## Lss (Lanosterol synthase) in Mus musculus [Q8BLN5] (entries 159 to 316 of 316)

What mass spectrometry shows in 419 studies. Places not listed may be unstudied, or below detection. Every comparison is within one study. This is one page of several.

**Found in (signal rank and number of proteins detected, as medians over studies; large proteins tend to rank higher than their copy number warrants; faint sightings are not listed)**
- adipose tissue | #3300 of 6500 (1 study)
- KPK cells | #2500 of 3700 (1 study)
- back skin | #2500 of 3600 (1 study)
- hepatoma cells | #3900 of 8600 (1 study)
- blastocyst | #3000 of 5200 (2 studies, 2700 to 3400)
- colon (Mus musculus with Citrobacter rodentium) | #3000 of 4700 (1 study)
- skin fibroblasts | #3200 of 5400 (1 study)
- hematopoietic progenitor cells | #3500 of 6600 (1 study)
- alveolar macrophages | #2800 of 4000 (1 study)
- large intestine | #3800 of 7300 (1 study)
- LLC cells | #3300 of 5500 (1 study)
- peritoneal mast cells | #3100 of 4700 (1 study)
- full-grown oocytes | #2900 of 4200 (1 study)
- Hoxb8 progenitor cells | #3200 of 4800 (1 study)
- cerebellum | #3600 of 6000 (3 studies, 2300 to 4200)
- kidney | #3800 of 6800 (9 studies, middle half 3600 to 4400)
- cortical GFP-negative cells | #3200 of 4700 (1 study)
- lung | #4000 of 7400 (8 studies, middle half 2600 to 4400)
- cerebral cortex | #4200 of 7800 (2 studies, 4100 to 4200)
- brain | #3700 of 6000 (13 studies, middle half 2500 to 4000)
- hippocampus | #4100 of 7100 (6 studies, 2300 to 5400)
- intestine | #4400 of 8000 (1 study)
- brain endothelial cells | #3900 of 6400 (2 studies, 3000 to 4900)
- hypothalamus | #4000 of 6300 (1 study)
- kidney tubules | #4500 of 6600 (1 study)
- forebrain | #4800 of 7600 (1 study)
- thymus | #4900 of 7900 (2 studies, 4900 to 5000)
- blood progenitor cells | #5600 of 8300 (1 study)
- spinal cord macrophages | #5700 of 8400 (1 study)
- kidney glomerulus | #6100 of 8800 (1 study)

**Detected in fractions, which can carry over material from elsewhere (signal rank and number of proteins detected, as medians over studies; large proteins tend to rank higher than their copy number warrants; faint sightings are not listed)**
- placenta, extracellular vesicles | #200 of 1200 (1 study)
- small intestinal epithelial cells, membranes | #520 of 6400 (1 study)
- COPI vesicles | #170 of 560 (1 study)
- hepatic stellate cells, membranes | #520 of 3900 (1 study)
- intestinal organoids, mitochondria | #440 of 2700 (1 study)
- liver, cytoplasm | #810 of 6600 (1 study)
- bone marrow, membranes | #960 of 8500 (1 study)
- J774 macrophages, light membranes | #620 of 3100 (1 study)
- lung, integral membranes | #640 of 2200 (1 study)
- primary myoblasts, cytoplasm | #880 of 3800 (1 study)
- mesothelial cells, membranes | #1100 of 6000 (1 study)
- frontal cortex, synaptosomes | #890 of 3000 (1 study)
- embryonic fibroblasts, membranes | #1000 of 3700 (1 study)
- lung, extracellular vesicles | #1000 of 3600 (1 study)
- cortical neuron neurites, neurites | #1200 of 4500 (1 study)
- gonadal white adipocytes, culture medium | #1500 of 6900 (1 study)
- cortical neuron soma, soma | #1400 of 5800 (1 study)

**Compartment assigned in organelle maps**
- endoplasmic reticulum | cortical neurons, primary neurons, kidney, liver
- endoplasmic reticulum and golgi apparatus | E14TG2a cells

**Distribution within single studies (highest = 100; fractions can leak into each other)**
- liver 100, kidney 33, brain 30
- BV-2 cells 100, cultured microglia 55, microglia 4
- liver 100, kidney 38, brain 31
- gonadal adipose tissue 100, liver 95, subcutaneous white adipose tissue 84, stomach 67, down to spleen 21
- paw skin 100, sciatic nerve 14, dorsal root ganglion 12, dorsal spinal cord 7
- fractions of neural stem cells: whole 100, nucleus 84, cytosol 40
- fractions of 4T1 cells: motile vesicles 100, 2800 g pellet 37, blebbisomes 33, large extracellular vesicles 16, down to small extracellular vesicles 5

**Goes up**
- adipocyte-derived extracellular vesicles from epididymal white adipose tissue of male C57BL/6J mice, isolated by ultracentrifugation; obese vs lean mice, ultracentrifugation-isolated AdEVs: 3.7x (n=4)
- primary B cells from mouse lymph nodes, activated in culture; LPS + IL-4 stimulation vs naive: 28x (n=3)
- primary B cells from mouse lymph nodes; activated vs naive: 16x (n=3)
- CD19+ B cells sorted from lymph nodes of adult C57BL/6 mice; LPS and IL-4 (24 h) vs naive: 13x (n=3)
- splenic CD23+ B cells from mice, purified and stimulated in vitro; TLR9 ligand added vs none, in wild-type B cells stimulated with anti-IgM and anti-CD40: 1.4x (n=4)
- splenic CD23+ B cells from mice, purified and stimulated in vitro; TLR9 ligand added vs none, in Rock1 knockout B cells stimulated with anti-IgM and anti-CD40: 1.4x (n=4)
- B cells purified from lymph nodes of adult C57BL/6 mice; anti-CD40 (40 h) vs naive: 4.8x (n=3)
- B cells purified from lymph nodes of adult C57BL/6 mice; anti-CD40 + IL-4 (40 h) vs naive: 15x (n=3)
- B cells purified from lymph nodes of adult C57BL/6 mice; anti-IgM (40 h) vs naive: 7.7x (n=3)
- B cells purified from lymph nodes of adult C57BL/6 mice; anti-IgM + anti-CD40 (40 h) vs naive: 15x (n=3); this study has 2 more such comparisons
- membrane fraction of bone marrow cells from INR leukemic mice cultured ex vivo; methyl beta-cyclodextrin (24 h) vs vehicle: 2x (n=3)
- C2C12 mouse myotubes; sorafenib vs DMSO: 1.5x (n=3)
- cultured Kras-driven mouse cancer cells (PMXS vector control line); 24 h starvation vs untreated: 1.5x (n=3)
- CD8+ T cells from wild-type mice; CD3/CD28 stimulation for 48 h vs not stimulated, Foxk1 knockout: 7.8x (n=4)
- cerebral cortex of 10-day-old mice; Pex2 knockout vs control: 2.1x (n=5)
- isolated colonic epithelial cells of mice; epithelial Dhps deletion vs floxed control, both infected with Citrobacter rodentium: 1.9x (n=3)
- EpCAM+ colonic epithelial cells sorted from distal colon of C57BL/6 mice; wild-type C. rodentium-attached cells (6 dpi) vs uninfected: 3.4x (n=3)
- EpCAM+ colonic epithelial cells sorted from distal colon of C57BL/6 mice; CRM12 C. rodentium-attached cells (6 dpi) vs uninfected: 3x (n=3)
- duodenum of adult MCPT5Cre x ST2f/f mast cell ST2 conditional knockout mice; Hpb infection (day 14) vs naive, in mast cell ST2 cKO mice: 1.7x (n=4)
- mouse embryonic stem cells (E14TG2a) differentiated towards epiblast-like cells; 72 h of epiblast-like cell induction vs untreated: 2x (n=4)
- mouse E14Tg2a embryonic stem cells; epiblast-like stem cells (72 h) vs 2iL ground state: 1.6x (n=3)
- epiblast-like cells differentiated for 48 h from mouse J1 embryonic stem cells vs naive mouse J1 embryonic stem cells cultured in 2i/LIF; epiblast-like cells (48 h differentiation) vs naive embryonic stem cells, both wild type: 1.5x (n=3)
- mouse embryonic stem cell-derived gastruloids; 48 h vs 0 h: 1.7x (n=3)
- mouse embryonic stem cell-derived gastruloids; 72 h vs 0 h: 1.9x (n=3)
- mouse embryonic stem cell-derived gastruloids; 96 h vs 0 h: 1.7x (n=3)
- mouse embryonic stem cell-derived gastruloids; 120 h vs 0 h: 1.6x (n=3)
- hippocampus of adult mice; type 2 diabetes (DMSO vehicle) vs healthy control: 3.8x (n=4)
- immortalised bone marrow-derived macrophages (iBMDM) from mice, control sgRNA; LPS (12 h) vs untreated: 1.5x (n=4)
- immortalized bone-marrow-derived macrophages from mice; extracellular lipid IVa vs extracellular Kdo2-lipid A (1 ng/mL, 24 h): 2.1x (n=3)
- inguinal white adipose tissue of adult male C57BL/6J mice; high-fat diet-induced obesity vs chow-fed control: 2.4x (n=5)
- intestinal epithelial cells isolated from the colon of mice; wild-type Citrobacter rodentium infection vs uninfected: 1.4x (n=2)
- mitochondria isolated from liver of adult C3H/HeJ mice; DEN-induced tumor vs saline-treated liver: 3.7x (n=8)
- mitochondria isolated from liver of adult C3H/HeJ mice; DEN-induced tumor vs nontumor tissue of DEN-treated mice: 5.6x (n=9)
- liver of C57BL/6N-background mice; Apc/Smad4 intestinal cancer cachexia vs wild-type littermates, males: 1.6x (n=2)
- liver of BALB/c nude mice; SEKI melanoma xenograft cachexia vs tumour-free controls, females: 1.5x (n=2)
- liver of BALB/c nude mice; SEKI melanoma xenograft cachexia vs tumour-free controls, males: 1.8x (n=2)
- liver of mice; Coasy ASO vs control ASO, both on CDAHFD: 2.1x (n=6)
- liver of male C57BL/6 mice; CCl4 vs olive oil control: 1.4x (n=3)
- liver of female Lal-/- (lysosomal acid lipase-deficient) mice; lanifibranor (30 mg/kg, 21 days) vs vehicle: 2.4x (n=4)
- liver of mice; liver-specific Lonp1 knockout vs wild type: 2.5x (n=3)
- cultured primary mouse mast cells; IL-4 and IL-33 vs untreated: 1.5x (n=4)
- cultured primary mouse mast cells; IgE, IL-4 and IL-33 vs untreated: 1.9x (n=4)
- mouse embryonic fibroblast (MEF) cells; osmotic stress (sucrose 450 mosm/L, 24 h) vs control medium, both mock transfected: 2x (n=5)
- mouse embryonic fibroblast (MEF) cells; osmotic stress (sucrose 450 mosm/L, 24 h) vs control medium, both Bpgm knockdown: 2.2x (n=5)
- oocyte-like cells (mini-oocytes) induced in culture from mouse embryonic stem cells vs fully grown oocytes collected from ovaries of mice; 4F mini-oocytes (day 21) vs in vivo fully grown oocytes: 2.9x (n=3)
- oocyte-like cells (mini-oocytes) induced in culture from mouse embryonic stem cells vs fully grown oocytes collected from ovaries of mice; 8F mini-oocytes (day 21) vs in vivo fully grown oocytes: 3.3x (n=3)
- neocortex lysate of CD-1 mice; E15.5 vs E14: 1.6x (n=3)
- NIH3T3 mouse fibroblast stable clones expressing human Erk1; Erk1 R84H vs wild-type Erk1, day 3: 1.7x (n=3)
- pancreatic islets of female mice; beta-cell Vps41 knockout vs floxed control: 2.2x (n=3)
- primary myoblasts isolated from mouse gastrocnemius muscle and expanded in culture; ERK inhibitor (24 h) vs DMSO: 2.1x (n=3)
- small intestinal crypts of young mice; dietary restriction vs ad libitum feeding: 1.7x (n=4)
- sorted male germ cells from mouse testis; zygotene vs leptotene spermatocytes: 1.9x (n=3)
- splenic B cells from adult C57BL/6J mice; fluvastatin pre-treatment vs none, both LPS + IL-4 in normal medium: 2.1x (n=4)
- splenic B cells from adult C57BL/6J mice; cholesterol-free vs normal medium, both LPS + IL-4: 2.1x (n=4)
- subcutaneous white adipose tissue of adult male C57BL/6 mice; high-fat diet vs control diet: 3.3x (n=6)
- subcutaneous white adipose tissue of male C57BL/6J mice; cold (5 °C) vs thermoneutral (30 °C), 3 weeks: 2.9x (n=5)
- visceral white adipose tissue of adult male C57BL/6 mice; high-fat diet vs control diet: 3x (n=6)

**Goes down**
- splenic B cells from Cd23-cre mice activated for 24 h on CD40L-expressing feeder cells with IL-4; Eif4a1 knockout vs wild type: 3.4x (n=3)
- primary B cells from mouse lymph nodes, activated in culture; rapamycin vs no rapamycin, both with anti-IgM + anti-CD40 + IL-4: 1.7x (n=3)
- primary B cells from mouse lymph nodes; MYCi361 vs untreated, both activated: 2x (n=3)
- single pre-implantation mouse embryos; FOXO inhibitor vs none, both with L-carnitine under mTOR inhibitor for 5 days: 1.5x (n=5)
- brain of C57BL/6J mice; 4 weeks vs 1 week of age: 2.9x (n=9)
- interscapular brown adipose tissue of mice; high-fat diet vs normal chow diet: 3.1x (n=4)
- brown adipose tissue of mice; Emc3 knockout vs floxed control: 2x (n=3)
- cultured mouse cells with wild-type ZNG1; Beng50 vs untreated, wild-type cells: 1.9x (n=4)
- in vitro activated cytotoxic T lymphocytes from mouse, maintained in IL-2; Usp30 knockout vs wild type, IL-2 maintained: 1.9x (n=4)
- in vitro activated cytotoxic T lymphocytes from mouse, maintained in IL-2; Usp30 knockout vs wild type, both restimulated with anti-CD3 for 4.5 h: 1.7x (n=4)
- in vitro activated cytotoxic T lymphocytes from mouse, maintained in IL-2; Usp30 knockout vs wild type, both restimulated with anti-CD3 for 4.5 h plus cycloheximide: 1.5x (n=4)
- mouse embryonic fibroblasts and early iPSC colonies during reprogramming with Yamanaka factors; day 3 vs day 0 of reprogramming, CYLD-deficient: 1.9x (n=3)
- mouse embryonic fibroblasts; CLPP siRNA vs non-targeting control siRNA: 1.7x (n=4)
- mouse E14Tg2a embryonic stem cells; 2iL to serum/LIF for 1 day vs 2iL: 1.5x (n=3)
- medium conditioned for 24 h by gonadal white adipose tissue adipocytes from high-fat-diet-fed mice; medium from Atg7 knockout adipocytes vs medium from wild type adipocytes, both on high-fat diet: 1.9x (n=4)
- mouse Hepa1-6 hepatoma cells; 6-AN/Cys@ZIF-8 (24 h) vs untreated: 2.1x (n=4)
- liver of mice; CDAHFD vs regular chow: 1.8x (n=6)
- liver of mice; 2% cholesterol vs none, both Coasy ASO on CDAHFD: 3.7x (n=6)
- liver of mice; HPRT1 DsiRNA lipid nanoparticles vs no lipid nanoparticles, wild type: 1.8x (n=3)
- liver of mice; advanced NASH (fibrotic) vs normal: 2.6x (n=8)
- liver of aged male C57BL/6J mice; deprescribed polypharmacy vs continued polypharmacy: 2.6x (n=8)
- liver of mice; high-fat diet vs normal chow diet: 2x (n=8)
- mouse MH22a hepatoma cells; tirapazamine-resistant subline (kept in 5 µM tirapazamine) vs parental line: 1.5x (n=3)
- mouse NIH 3T3 fibroblasts; 10% vs 1% fetal calf serum (48 h): 2.7x (n=3)
- mouse NIH/3T3 fibroblasts; cycloheximide vs control: 2.4x (n=4)
- oocytes isolated from mouse ovaries; postnatal day 15 vs day 10: 2.2x (n=6)
- sciatic nerve of C57BL/6J mice; 14-week-old vs 4-week-old females: 7.7x (n=3)
- sciatic nerve of 4-week-old female mice; spared nerve injury vs sham surgery, 14 days after: 2x (n=5)
- sciatic nerve of 4-week-old male mice; spared nerve injury vs sham surgery, 7 days after: 1.7x (n=6)
- sciatic nerve of 4-week-old male mice; spared nerve injury vs sham surgery, 14 days after: 2.5x (n=6)
- spleen of C57BL/6J mice; 8 weeks vs 4 weeks of age: 1.5x (n=10)

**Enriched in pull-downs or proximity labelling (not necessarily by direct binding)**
- streptavidin pull-downs of biotin-tetrazine clicked proteins from mouse DC2.4 dendritic cells; 10 µM sterculic acid vs vehicle, both after 100 ng/mL LPS for 24 h: 2.5x (n=3)
- phagosome lumen proximity-labeling pull-downs from immortalized mouse bone marrow-derived macrophages; HRP-coated E. coli phagosome labeling vs unlabeled E. coli control: quantified only in HRP E. coli (n=3)

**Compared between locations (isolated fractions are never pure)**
- extracellular vesicles from mouse 4T1 breast cancer cells; MoVes vs small EVs: 23x higher (n=3)
- extracellular vesicles from mouse 4T1 breast cancer cells; MoVes vs large EVs: 5.3x higher (n=3)
- Mus musculus; brain capillary fraction vs whole brain lysate: 1.7x lower (n=4)
- Mus musculus; dorsal spinal cord vs dorsal root ganglia: 1.7x lower (n=6)
- Mus musculus nuclear extract; kidney vs liver, ZT4: 4.7x lower (n=3)
- Mus musculus nuclear extract; kidney vs liver, ZT7: 3x lower (n=3)
- Mus musculus; liver vs brain: 3.4x higher (n=2)
- Mus musculus; liver vs brain: 3.2x higher (n=2)
- Mus musculus nuclear extract; lung vs liver, ZT7: 2.9x lower (n=3)
- Mus musculus T-cell blasts; TIS vs parental cell lysate: 3.8x lower (n=3)
- Mus musculus T-cell blasts; exosomes vs parental cell lysate: 4x lower (n=3)
- Mus musculus T-cell blasts; exosomes vs parental cell lysate: 1.7x lower (n=3)